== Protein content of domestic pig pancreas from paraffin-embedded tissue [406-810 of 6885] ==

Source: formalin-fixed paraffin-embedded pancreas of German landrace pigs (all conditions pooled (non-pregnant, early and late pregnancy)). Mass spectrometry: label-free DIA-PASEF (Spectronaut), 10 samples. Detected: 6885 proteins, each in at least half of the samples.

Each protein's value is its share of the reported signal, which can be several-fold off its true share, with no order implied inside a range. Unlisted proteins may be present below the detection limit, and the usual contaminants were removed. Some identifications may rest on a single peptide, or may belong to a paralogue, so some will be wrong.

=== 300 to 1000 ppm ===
Gene name	Accession	Protein
ACAT1	A0A8D0JWD3	Acetyl-CoA acetyltransferase, mitochondrial
ACOT6	A0A4X1TMR0	Acyl-CoA thioesterase 6
ACTN1	I3LLY3	Alpha-actinin-1
ACTR1A	F2Z5G5	Alpha-centractin
ADH5	A0A287AZV4	S-(hydroxymethyl)glutathione dehydrogenase
AHCYL1	A0A4X1TEF2	Adenosylhomocysteinase
AHNAK	A0A287A608	AHNAK nucleoprotein
AK1	P00571	Adenylate kinase isoenzyme 1
AK2	A0A8D0KCE0	Adenylate kinase 2
AKR1B1	P80276	Aldo-keto reductase family 1 member B1
ALDH7A1	A0A8D0HTF5	aldehyde dehydrogenase (NAD(+))
ANPEP	P15145	Aminopeptidase N
ARCN1	A0A287AL76	Coatomer subunit delta
ARFGAP3	A0A4X1VYA8	ADP-ribosylation factor GTPase-activating protein 3
ARPC4	A0A8D0TF53	Actin related protein 2/3 complex subunit 4
ATP5F1C	A0A4X1T8N4	ATP synthase subunit gamma
ATP5ME	Q9MYT8	ATP synthase F(0) complex subunit e, mitochondrial
ATP5PO	Q2EN81	ATP synthase peripheral stalk subunit OSCP, mitochondrial
ATP6V1G2	Q9TSV6	V-type proton ATPase subunit G 2
BAX	A0A8D0XVH6	Trans-1,2-dihydrobenzene-1,2-diol dehydrogenase
BCAP31	A0A4X1T0T6	B-cell receptor-associated protein
CAND1	A0A0B8RT59	Cullin-associated NEDD8-dissociated protein 1
CARS1	A0A5G2QAK4	Cysteine--tRNA ligase, cytoplasmic
CCT2	D0G0C8	T-complex protein 1 subunit beta
CDH1	A0A4X1W423	Cadherin-1
CNBP	A0A4X1TXS6	CCHC-type zinc finger nucleic acid binding protein
CNDP2	F1SNL7	Cytosolic non-specific dipeptidase
COL3A1	A0A8D2BLC3	Collagen type III alpha 1 chain
COL4A2	A0A8D0V5T4	Collagen type IV alpha 2 chain
COPB1	D2SW95	Coatomer subunit beta
COPZ1	A0A4X1WA40	Coatomer subunit zeta
COX6C	A1XQT2	Cytochrome c oxidase subunit 6C
CS	P00889	Citrate synthase, mitochondrial
CUTA	A0A4X1TB30	CutA divalent cation tolerance homolog
DAP	A0A286ZQE9	Death associated protein
DARS1	A0A4X1SYE9	Aspartate--tRNA ligase, cytoplasmic
DCN	Q9XSD9	Decorin
DCTN2	A0A5G2QD80	Dynactin subunit 2
DDT	A0A4X1V3D9	D-dopachrome decarboxylase
DDX39B	Q29024	Spliceosome RNA helicase DDX39B
DECR1	A0A4X1UDE2	2,4-dienoyl-CoA reductase 1
DES	P02540	Desmin
DLAT	A0A5G2R3I6	Acetyltransferase component of pyruvate dehydrogenase complex
DLD	P09623	Dihydrolipoyl dehydrogenase, mitochondrial
DLST	Q9N0F1	Dihydrolipoyllysine-residue succinyltransferase component of 2-oxoglutarate dehydrogenase complex, mitochondrial
DNAJC3	I3LBK9	DnaJ homolog subfamily C member 3
DNPEP	A0A8D2C657	Aspartyl aminopeptidase
DSTN	P60982	Destrin
EDF1	A0A287BNW6	Endothelial differentiation related factor 1
EIF2S1	P20460	Eukaryotic translation initiation factor 2 subunit 1
EIF4B	A0A287AT83	Eukaryotic translation initiation factor 4B
EIF4EBP1	A0A8D1EBC6	Eukaryotic translation initiation factor 4E binding protein 1
ELAVL1	D3K5N7	ELAV-like protein
EPRS1	A0A8D0J280	Glutamyl-prolyl-tRNA synthetase 1
ERO1B	F1RGY8	Endoplasmic reticulum oxidoreductase 1 beta
EZR	A0A4X1VQ22	Ezrin
FABP5	A0A286ZZ87	Fatty acid-binding protein 5
FARSA	A0A4X1TE37	phenylalanine--tRNA ligase
FARSB	A0A5G2QMT5	Phenylalanine--tRNA ligase beta subunit
FBL	A0A8D0XZL2	Fibrillarin
FTH1	P19130	Ferritin heavy chain
FTL	P19133	Ferritin light chain
GALM	Q9GKX6	Galactose mutarotase
GCAT	A0A5G2R5L3	Glycine C-acetyltransferase
GCDH	P81140	Glutaryl-CoA dehydrogenase, mitochondrial
GFPT1	A0A286ZUW0	glutamine--fructose-6-phosphate transaminase (isomerizing)
GFUS	A0A5G2R675	GDP-L-fucose synthase
GLRX	P12309	Glutaredoxin-1
GMDS	A0A4X1SRH9	GDP-mannose 4,6-dehydratase
GMPPB	P0C5I2	Mannose-1-phosphate guanylyltransferase catalytic subunit beta
GNB2	A0A4X1UES8	G protein subunit beta 2
GOT1	P00503	Aspartate aminotransferase, cytoplasmic
GPX4	P36968	Phospholipid hydroperoxide glutathione peroxidase
GRHPR	F1ST73	Glyoxylate and hydroxypyruvate reductase
GSN	P20305	Gelsolin
GSS	A0A286ZRS0	Glutathione synthetase
GUSB	Q4FAT7	Beta-glucuronidase
H2AC21	A0A4X1SJ31	Histone H2A
HIBADH	A0A5G2QR28	3-hydroxyisobutyrate dehydrogenase, mitochondrial
HMGB1	P12682	High mobility group protein B1
HMGN2	P80272	Non-histone chromosomal protein HMG-17
HNRNPA3	A0A4X1UJV5	Heterogeneous nuclear ribonucleoprotein A3
HPX	P50828	Hemopexin
HSD17B12	I3LJY8	Very-long-chain 3-oxoacyl-CoA reductase
IER5	A0A287BB48	Immediate early response 5
ILF3	A0A8D1N1Q8	Interleukin enhancer binding factor 3
KYAT3	A0A4X1UBJ2	Kynurenine--oxoglutarate transaminase 3
LAMC1	A0A4X1TYI6	Laminin subunit gamma-1
LARS1	A0A5G2R6F2	leucine--tRNA ligase
LMNB1	F1RKM0	Lamin B1
LUM	A0A8D1H059	Lumican
MARCKS	A0A4X1V961	Myristoylated alanine-rich C-kinase substrate
MAT2A	A0A287BPL7	S-adenosylmethionine synthase
MATR3	A0A4X1VBM4	Matrin 3
MECR	A0A4X1STQ3	RRM domain-containing protein
MLEC	A0A286ZWU9	Malectin
MVP	I3LQ79	Major vault protein
MYH10	A0A8D0Y8E6	Myosin heavy chain 10
NAXE	Q0PIT9	NAD(P)H-hydrate epimerase
NDUFC2	A0A480JRW3	NADH dehydrogenase [ubiquinone] 1 subunit C2
NDUFS1	A0A5G2RBR3	NADH-ubiquinone oxidoreductase 75 kDa subunit, mitochondrial
NOP58	A0A8D0Z997	NOP58 ribonucleoprotein
NUP205	A0A4X1VNK9	Nucleoporin 205
OLA1	A0A8D1BHG0	Obg-like ATPase 1
OSTC	A0A4X1UWE1	Oligosaccharyltransferase complex subunit
P51781	P51781	Glutathione S-transferase alpha M14
PAFAH1B3	F1RGI2	1-alkyl-2-acetylglycerophosphocholine esterase
PCBD1	F1SUB1	Pterin-4-alpha-carbinolamine dehydratase
PCYOX1	I3L9F5	Prenylcysteine oxidase 1
PDCD4	A0A8D1AM09	Programmed cell death protein 4
PGM3	F1RQM2	Phosphoacetylglucosamine mutase
PGRMC2	A0A4X1VFE0	Progesterone receptor membrane component 2
PHB1	A0A287ADF7	Prohibitin
PPP3CA	A0A8D0PCZ9	Serine/threonine-protein phosphatase
PPY	P01300	Pancreatic polypeptide prohormone
PSME1	Q64L94	Proteasome activator complex subunit 1
PTER	A0A8D0TR45	Phosphotriesterase-related protein
PURA	A0A5G2RGK0	Purine rich element binding protein A
QARS1	A0A8D1LML5	glutamine--tRNA ligase
RAB11B	A0A4X1VNZ3	Ras-related protein Rab-11B
RAB7A	A0A8D1BVE7	Ras-related protein Rab-7a
RAC1	A0A4X1TUT7	Ras-related C3 botulinum toxin substrate 1
RAD23B	A0A4X1V8Z9	UV excision repair protein RAD23
RAP1A	A0A4X1TAH5	small monomeric GTPase
RARS1	A0A8D1ULP0	Arginine--tRNA ligase, cytoplasmic
RBMX	A0A8D0IJH0	RNA-binding motif protein, X chromosome
RDH11	A0A8D0P427	NADP-retinol dehydrogenase
RDX	P26044	Radixin
RPL26	A0A4X1VBP6	Large ribosomal subunit protein uL24
RPS10	F1RZ28	Ribosomal protein S10
SDHA	Q0QF01	Succinate dehydrogenase [ubiquinone] flavoprotein subunit, mitochondrial
SDHB	Q007T0	Succinate dehydrogenase [ubiquinone] iron-sulfur subunit, mitochondrial
SEC24D	A0A4X1V2X3	SEC24 homolog D, COPII coat complex component
SEC31A	A0A4X1TIM3	Protein transport protein Sec31A
SERBP1	F1S827	Plasminogen activator inhibitor 1 RNA-binding protein isoform 1
SERPINB1	P80229	Leukocyte elastase inhibitor
SFPQ	A0A287A4F2	Splicing factor proline and glutamine rich
SHMT2	A0A287BKR2	Serine hydroxymethyltransferase
SNRPD3	A0A4X1V3C9	Small nuclear ribonucleoprotein Sm D3
SNU13	F2Z5V3	Ribonucloprotein
SPCS3	A0A8D0M7I4	Signal peptidase complex subunit 3
SPR	A0A480ZCU6	Sepiapterin reductase
SPTBN1	A0A287BDN2	Spectrin beta chain
SRP19	F1RLG4	Signal recognition particle 19 kDa protein
SRP68	F1RW08	Signal recognition particle subunit SRP68
SRSF1	Q3YLA6	Serine/arginine-rich splicing factor 1
SSR3	A0A8D1G1A7	Translocon-associated protein subunit gamma
SUCLG1	O19069	Succinate--CoA ligase [ADP/GDP-forming] subunit alpha, mitochondrial
SUCLG2	P53590	Succinate--CoA ligase [GDP-forming] subunit beta, mitochondrial
SURF4	A0A287ASN8	Surfeit locus protein 4
SYPL1	A0A8W4FCL5	Synaptophysin like 1
TAGLN2	A0A4X1VW58	Transgelin
TALDO1	Q29593	Transaldolase
TDH	Q8MIR0	L-threonine 3-dehydrogenase, mitochondrial
TFG	I3LNI2	Trafficking from ER to golgi regulator
THYN1	A0A4X1V9Q4	Thymocyte nuclear protein 1
TIMM13	A0A4X1VTJ6	Translocase of inner mitochondrial membrane 13
TMED9	A0A8D1JG30	Transmembrane p24 trafficking protein 9
TMEM214	A0A8D0T4B6	Transmembrane protein 214
TMEM91	A0A8D0UKE9	2-oxoisovalerate dehydrogenase subunit alpha
TPD52	F1RX99	Tumor protein D52
TPM4	P67937	Tropomyosin alpha-4 chain
TTR	P50390	Transthyretin
TUFM	A0A8D1D1R4	Elongation factor Tu
TXNDC12	A0A481A893	Thioredoxin domain-containing protein 12
TXNDC5	A0A8D1ABH5	Thioredoxin domain containing 5
UBE2V1	A0A4X1ULN2	Ubiquitin-conjugating enzyme E2 variant 1
UBE2V2	A0A5G2QHC8	Ubiquitin-conjugating enzyme E2 variant 2
UFL1	A0A4X1VI90	E3 UFM1-protein ligase 1
UNC119B	A0A4X1T6Q8	short-chain acyl-CoA dehydrogenase
UQCRC1	A0A287BHP7	Ubiquinol-cytochrome c reductase core protein 1
USP5	A0A5G2QPU0	ubiquitinyl hydrolase 1
VAPB	A5GFS8	Vesicle-associated membrane protein-associated protein B
VKORC1	A0A4X1TJA8	vitamin-K-epoxide reductase (warfarin-sensitive)
WARS1	A0A4X1TN96	Tryptophan--tRNA ligase, cytoplasmic
YWHAH	A0A4X1V4V6	Tyrosine 3-monooxygenase/tryptophan 5-monooxygenase activation protein eta
YWHAZ	A0A8D0K004	14-3-3 protein zeta/delta

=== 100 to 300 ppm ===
Gene	Accession	Name
A2M	A0A8D1JCS4	Alpha-2-macroglobulin
AAMDC	A0A4X1U924	Adipogenesis associated Mth938 domain containing
ABCF1	Q767L0	ATP-binding cassette sub-family F member 1
ACADM	P41367	Medium-chain specific acyl-CoA dehydrogenase, mitochondrial
ACO1	A0A287BQT2	Cytoplasmic aconitate hydratase
ACTR2	A0A8D0NNP7	Actin-related protein 2
ADHFE1	A0A4X1UXS0	Hydroxyacid-oxoacid transhydrogenase, mitochondrial
ADK	A0A4X1SPA3	Adenosine kinase
AHSG	P29700	Alpha-2-HS-glycoprotein
AIMP1	A0A8D0LX99	Aminoacyl tRNA synthetase complex interacting multifunctional protein 1
ANP32A	A0A8D1HIP0	Acidic leucine-rich nuclear phosphoprotein 32 family member
ANXA7	A0A8D1H0T0	Annexin
APMAP	A0A287A6K7	Adipocyte plasma membrane-associated protein
APPL1	A0A4X1VJU7	Adaptor protein, phosphotyrosine interacting with PH domain and leucine zipper 1
ATP2A2	P11607	Sarcoplasmic/endoplasmic reticulum calcium ATPase 2
ATP5MF	Q95339	ATP synthase F(0) complex subunit f, mitochondrial
ATP6V1A	Q29048	V-type proton ATPase catalytic subunit A
ATP6V1B2	A0A4X1VDG8	Vacuolar proton pump subunit B
BANF1	A0A4X1UGA0	Barrier-to-autointegration factor
BCAM	I3L9I6	Basal cell adhesion molecule
BCL2L13	A0A5G2QQ79	BCL2 like 13
BHLHA15	A0A8D0VIL5	Basic helix-loop-helix family member a15
BLVRB	A0A4X1SPS1	Biliverdin reductase B
BPHL	A0A4X1SPF5	AB hydrolase-1 domain-containing protein
BSG	A0A5G2QGZ8	Basigin
BTF3L4	A0A4X1WB15	Transcription factor BTF3
CAD	A0A4X1TSE2	CAD protein
CALU	A0A8D0QQ23	Calumenin
CAPN1	P35750	Calpain-1 catalytic subunit
CAPNS1	P04574	Calpain small subunit 1
CAPZA2	Q29221	F-actin-capping protein subunit alpha-2
CAPZB	A0PFK7	F-actin-capping protein subunit beta
CARHSP1	A0A8D0J8A1	Calcium regulated heat stable protein 1
CCDC47	I3LAE8	PAT complex subunit CCDC47
CCT4	A0A4X1WBL9	T-complex protein 1 subunit delta
CCT5	A0A8D1QR27	T-complex protein 1 subunit epsilon
CCT6A	A0A8D0LP24	T-complex protein 1 subunit zeta
CD44	F1SGT4	CD44 antigen
CDK5RAP3	A0A8W4FHR0	CDK5 regulatory subunit associated protein 3
CDV3	A0A4X1TRH6	CDV3 homolog
CHKB	A0A4X1UHD4	ethanolamine kinase
CISD1	A0A8D1U0W7	CDGSH iron-sulfur domain-containing protein 2
CKB	Q29594	Creatine kinase B-type
CLTA	A0A287A682	Clathrin light chain
CLU	Q29549	Clusterin
CMBL	A0A287A6V9	Carboxymethylenebutenolidase homolog
COL4A5	A0A287A007	Collagen type IV alpha 5 chain
CORO1B	A0A4X1T3U0	Coronin
COX7A1	Q8SPJ9	Cytochrome c oxidase subunit 7A1, mitochondrial
CRYL1	Q8SQ26	Lambda-crystallin homolog
CSTB	Q29290	Cystatin-B
CTNNA1	F1RGJ2	Catenin alpha 1
CTNNB1	F6QAP1	Catenin beta-1
CTNND1	A0A5G2QJC4	Catenin delta 1
CYCS	P62895	Cytochrome c
DBNL	A0A4X1U9F6	Drebrin like
DDRGK1	A0A287BPF3	DDRGK domain-containing protein 1
DYNC1H1	A0A287B9W3	Dynein cytoplasmic 1 heavy chain 1
EEF1E1	A0A286ZWJ2	Eukaryotic translation elongation factor 1 epsilon 1
EIF1	A0A4X1U8Q2	Eukaryotic translation initiation factor 1
EIF2B5	A0A4X1UPW0	eIF-2B GDP-GTP exchange factor subunit epsilon
EIF2S2	A0A4X1T4S6	Eukaryotic translation initiation factor 2 subunit 2
EIF4A2	A0A8D0P6U4	ATP-dependent RNA helicase
EIF4G1	A0A287B9M9	Eukaryotic translation initiation factor 4 gamma 1
EIF5B	A0A8D1NL67	Eukaryotic translation initiation factor 5B
ELAPOR1	F1S5Z2	Endosome-lysosome associated apoptosis and autophagy regulator 1
EML4	A0A8D1LSN3	EMAP like 4
ENOSF1	A0A4X1VJP0	L-fuconate dehydratase
ERP44	A0A4X1VFJ3	Endoplasmic reticulum protein 44
ETF1	F2Z505	Eukaryotic peptide chain release factor subunit 1
FABP4	O97788	Fatty acid-binding protein, adipocyte
FH	P10173	Fumarate hydratase, mitochondrial
FKBP3	I3LR51	peptidylprolyl isomerase
FKBP4	D3K5K2	peptidylprolyl isomerase
FLNA	A0A287AW81	Filamin A
FLNB	A0A4X1VEC8	Filamin B
FUBP1	A0A4X1UNY1	Far upstream element binding protein 1
G6PD	A0A287BSL9	Glucose-6-phosphate 1-dehydrogenase
GAA	F1RZ82	Lysosomal alpha-glucosidase
GCN1	A0A287B2G4	GCN1 activator of EIF2AK4
GGH	A0A4X1UX48	folate gamma-glutamyl hydrolase
GMPPA	I3LUP1	Mannose-1-phosphate guanylyltransferase regulatory subunit alpha
GNAI3	Q06AS8	Guanine nucleotide-binding protein G(i) subunit alpha-3
GNB1	A0A8D0VQ97	Guanine nucleotide-binding protein G(I)/G(S)/G(T) subunit beta-1
GNE	A0A287BMG4	Glucosamine (UDP-N-acetyl)-2-epimerase/N-acetylmannosamine kinase
GSPT1	A0A4X1VPT1	Eukaryotic peptide chain release factor GTP-binding subunit
GSR	A0A8D1JLB4	Glutathione reductase
H2AX	A0A5G2QMX0	Histone H2A
HADHA	Q29554	Trifunctional enzyme subunit alpha, mitochondrial
HADHB	A0A8D1VUA0	Trifunctional enzyme subunit beta, mitochondrial
HARS1	A0A8D0IH21	Histidine--tRNA ligase, cytoplasmic
HINT1	F1RKI3	Adenosine 5'-monophosphoramidase HINT1
HM13	A0A287AIQ7	Histocompatibility minor 13
HNRNPDL	A0A286ZYE7	Heterogeneous nuclear ribonucleoprotein D-like isoform a
HNRNPL	A0A4X1T2K0	Heterogeneous nuclear ribonucleoprotein L
HNRNPR	M3V815	Heterogeneous nuclear ribonucleoprotein R
HP	Q8SPS7	Haptoglobin
HPRT1	Q45FY6	Hypoxanthine-guanine phosphoribosyltransferase
HRG	A0A481B9A6	Histidine-rich glycoprotein
HSPA6	Q04967	Heat shock 70 kDa protein 6
HYI	A0A4X1W8X4	Putative hydroxypyruvate isomerase
ILF2	A0A4X1W191	Interleukin enhancer binding factor 2
IMP4	F1RXX3	IMP U3 small nucleolar ribonucleoprotein 4
IMPA1	O77591	Inositol monophosphatase 1
IPO5	A0A5G2RIC0	Importin 5
IQGAP1	A0A8D1IV93	IQ motif containing GTPase activating protein 1
IQGAP2	A0A8D1CT97	IQ motif containing GTPase activating protein 2
ISYNA1	A0A0B8RVT0	Inositol-3-phosphate synthase 1
ITGB1	Q9GLP0	Integrin beta-1
IVD	D0G773	Isovaleryl-CoA dehydrogenase, mitochondrial
Jup	Q8WNW3	Junction plakoglobin
KARS1	A0A287A3Q5	Lysine--tRNA ligase
KHDRBS1	I3LP11	KH RNA binding domain containing, signal transduction associated 1
KPNB1	F1RWJ5	Importin subunit beta-1
LAMB1	F1SAE9	Laminin subunit beta 1
LAMP1	F1RN44	Lysosomal associated membrane protein 1
MACROD1	A0A8D0V2G2	Macro domain-containing protein
MAOB	Q6PLK3	Amine oxidase [flavin-containing] B
MAPK1	A0A5G2RG05	Mitogen-activated protein kinase
MARS1	A0A8D1RRY4	Methionine--tRNA ligase, cytoplasmic
MAT1A	A0A8D1PM45	S-adenosylmethionine synthase
MCFD2	A0A4X1SHY2	Multiple coagulation factor deficiency 2
MESD	A0A4X1UQU5	LRP chaperone MESD
MIA2	A0A287A6D5	CTAGE family member 5 isoform X2
MOGS	A0A8D1BMS9	Mannosyl-oligosaccharide glucosidase
MTARC1	A0A8D1DJM5	Mitochondrial amidoxime reducing component 1
MTDH	A0A5G2R0N5	Metadherin
MTHFD1	A0A4X1UGR4	C-1-tetrahydrofolate synthase, cytoplasmic
MYBBP1A	A0A286ZYY8	MYB binding protein 1a
MYO1C	A0A8D0UZV8	Myosin IC
NAP1L4	A0A5G2QGC0	Nucleosome assembly protein 1 like 4
NDRG2	A0A480ZBJ4	Protein NDRG2
NDUFV2	A0A287BG40	NADH dehydrogenase [ubiquinone] flavoprotein 2, mitochondrial
NID2	A0A4X1WD86	Nidogen 2
NIT2	A0A4X1UTE7	Omega-amidase NIT2
NNT	A0A4X1STM2	proton-translocating NAD(P)(+) transhydrogenase
NONO	A0A287BK25	Non-POU domain containing octamer binding
NOP56	A0A8D1UG99	Nucleolar protein 56
NSF	A0A8D1PY41	Vesicle-fusing ATPase
NUTF2	A0A8D0IEK3	Nuclear transport factor 2
OGN	A0A0H5ANC0	Mimecan
PCCA	P0DTA4	Propionyl-CoA carboxylase alpha chain, mitochondrial
PCMT1	P80895	Protein-L-isoaspartate(D-aspartate) O-methyltransferase
PDAP1	A0A4X1U8J8	PDGFA associated protein 1
PDCD6IP	A0A8D1SHV7	Programmed cell death 6 interacting protein
PDHA1	P29804	Pyruvate dehydrogenase E1 component subunit alpha, somatic form, mitochondrial
PDHB	A0A8D1B2N4	Pyruvate dehydrogenase E1 component subunit beta
PDLIM1	F1SC51	PDZ and LIM domain 1
PDXK	O46560	Pyridoxal kinase
PEPD	A0A5G2QM19	Peptidase D
PHB2	A0A4X1UWE0	Prohibitin
PLEC	A0A8D0VD75	Plectin
PNLIPRP1	A0A4X1SYK0	Triacylglycerol lipase
PPIF	F1S2E3	Peptidyl-prolyl cis-trans isomerase
PPP1R21	A0A480EGQ0	Protein phosphatase 1 regulatory subunit 21
PPP2R1A	P54612	Serine/threonine-protein phosphatase 2A 65 kDa regulatory subunit A alpha isoform
PPT1	A0A4X1VTR6	Palmitoyl-protein thioesterase 1
PREB	F1SED4	Prolactin regulatory element-binding protein
PRELP	F1S6B4	Prolargin
PREP	P23687	Prolyl endopeptidase
PRPS2	A0A1B2TT56	Ribose-phosphate pyrophosphokinase 2
PSMA1	A0A5G2QI19	Proteasome subunit alpha type
PSMA3	A0A8D0UCW9	Proteasome subunit alpha type
PSMC6	A0A287BG14	Proteasome 26S subunit, ATPase 6
PSMD11	F1RKW8	26S proteasome non-ATPase regulatory subunit 11
PSPC1	A0A286ZKW2	Paraspeckle component 1
PTRH2	A0A8D1ACD3	peptidyl-tRNA hydrolase
PYCR2	F1S8R2	Pyrroline-5-carboxylate reductase
PYCR3	A0A287A3W3	Pyrroline-5-carboxylate reductase
RAB10	A0A5G2QAT3	Ras-related protein Rab-10
RAB14	Q52NJ6	Ras-related protein Rab-14
RAB27A	Q4LE85	Ras-related protein Rab-27A
RAB3D	A0A8D0M4Y6	Ras-related protein Rab-3
RAB6A	A0A8D0I3K5	RAB6A, member RAS oncogene family
RALY	A0A286ZLQ8	RALY heteroous nuclear ribonucleoprotein
RAPSN	A0A4X1VR62	Receptor associated protein of the synapse
RBKS	A0A287A7K4	Ribokinase
RGN	Q06AA3	Regucalcin
RNH1	P10775	Ribonuclease inhibitor
RPL22L1	A0A4X1VF50	Ribosomal protein L22 like 1
RPS6KA3	A0A8D0QB93	Ribosomal protein S6 kinase
RUVBL1	I3L742	RuvB-like helicase
RUVBL2	F1RIP4	RuvB-like helicase
S100A1	A0A480IUI2	Protein S100-A1
SCFD1	A0A5G2Q9I5	Sec1 family domain containing 1
SCLY	A0A5G2RGN2	Selenocysteine lyase
SDF2L1	F1RKZ7	Stromal cell derived factor 2 like 1
SEC13	A0A8W4FIU8	Protein SEC13 homolog
SEC16A	A0A4X1SP83	Protein transport protein sec16
SEC23A	A0A4X1TF27	Protein transport protein SEC23
SEC24C	A0A4X1T1F4	SEC24 homolog C, COPII coat complex component
SEC61B	A0A8D1C282	SEC61 translocon subunit beta
SELENOI	I3L5E9	Selenoprotein I
SH3BGRL3	A0A286ZWS0	SH3 domain-binding glutamic acid-rich-like protein
SLC16A10	A0A4X1V9G8	Solute carrier family 16 member 10
SLC25A5	A0A4X1W7H9	ADP/ATP translocase
SNRPB	A0A8D0UBV0	Small nuclear ribonucleoprotein-associated protein
SNTB1	F1S288	Syntrophin beta 1
SPCS1	B0FWK4	Signal peptidase complex subunit 1
SRP14	A0A4X1US95	Signal recognition particle 14 kDa protein
SRP54	A0A0B8RS87	Signal recognition particle 54 kDa protein
SRP72	F1RTV6	Signal recognition particle subunit SRP72
SRP9	A0A4X1T764	Signal recognition particle 9 kDa protein
SRSF10	A0A8D0J579	Serine and arginine rich splicing factor 10
SSB	F1S1V1	Lupus La protein
TCP1	A0A8D1DJI5	T-complex protein 1 subunit alpha
TFF2	P01359	Trefoil factor 2
TIMM8A	A0A4X1W4Y0	Mitochondrial import inner membrane translocase subunit
TMA7	A0A4X1T0W5	Translation machinery-associated protein 7
TMED2	A0A0B8RZZ5	Transmembrane emp24 domain trafficking protein 2
TMED7	A0A287BK04	Transmembrane p24 trafficking protein 7
TRIM28	A0A287BNE9	Tripartite motif containing 28
TSPAN3	A0A8D1UK19	Tetraspanin
TUBB4B	A0A287A217	Tubulin beta 4B class IVb
U2AF1L4	A0A8D1WB99	U2 small nuclear RNA auxiliary factor 1 like 4
U2AF2	A0A481APG3	Splicing factor U2AF subunit
UBE2L3	A0A4X1UZ33	E2 ubiquitin-conjugating enzyme
UFC1	A0A4X1VSC7	Ubiquitin-fold modifier-conjugating enzyme 1
UGDH	I3LIM2	UDP-glucose 6-dehydrogenase
UGGT1	A0A4X1VSC0	UDP-glucose glycoprotein glucosyltransferase 1
UGP2	P79303	UTP--glucose-1-phosphate uridylyltransferase
UQCRC2	A0A5G2REY8	Ubiquinol-cytochrome c reductase core protein 2
UQCRFS1	F1RNZ1	Ubiquinol-cytochrome c reductase, Rieske iron-sulfur polypeptide 1
VAMP3	A0A287BEC7	Vesicle-associated membrane protein 3
VPS35	A0A8D1HC56	Vacuolar protein sorting-associated protein 35
VTA1	A0A8D0P8C3	Vesicle trafficking 1
WDR1	K9IVR7	WD repeat domain 1
YWHAQ	A0A5G2QM17	Tyrosine 3-monooxygenase/tryptophan 5-monooxygenase activation protein theta